Title: Oryctolagus cuniculus FAH – Fumarylacetoacetase [G1SM91]

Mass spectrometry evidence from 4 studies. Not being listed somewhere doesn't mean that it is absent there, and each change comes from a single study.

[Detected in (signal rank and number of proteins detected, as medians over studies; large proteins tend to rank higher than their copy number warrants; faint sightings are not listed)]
  liver (Oryctolagus cuniculus with Rabbit haemorrhagic disease virus) | no. 120 of 1200 (1 study)
  liver | no. 110 of 800 (3 studies, 100 to 140)
  heart left ventricle | no. 2300 of 4300 (1 study)